## VIT_02s0025g03600, Glutathione peroxidase, Vitis vinifera

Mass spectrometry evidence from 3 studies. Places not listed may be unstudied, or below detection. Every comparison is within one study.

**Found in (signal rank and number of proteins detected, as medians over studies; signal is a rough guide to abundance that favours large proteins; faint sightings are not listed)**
- berry skin (Vitis vinifera with Vitis labrusca); rank 37 of 820 (1 study)
- berry skin (Vitis vinifera with Vitis berlandieri with Vitis riparia); rank 43 of 1000 (1 study)
- berry skin; rank 55 of 1000 (1 study)
- leaf petiole; rank 310 of 3900 (1 study)
- leaf petiole (Vitis vinifera with Grapevine red blotch virus); rank 350 of 4000 (1 study)
- leaf (Vitis vinifera with Grapevine red blotch virus); rank 430 of 3000 (1 study)
- leaf; rank 460 of 2900 (1 study)
- young leaf; rank 460 of 2400 (1 study)
- young leaf (Vitis vinifera with Grapevine red blotch virus); rank 510 of 2400 (1 study)
- berry mesocarp; rank 810 of 1400 (1 study)

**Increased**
- veraison vs pre-veraison, in berry mesocarp of Niagara Rosada grapevine: 5.7-fold (n=3)
- post-veraison vs pre-veraison, in berry mesocarp of Niagara Rosada grapevine: 12-fold (n=3)
- post-veraison vs veraison, in berry mesocarp of Niagara Rosada grapevine: 2-fold (n=3)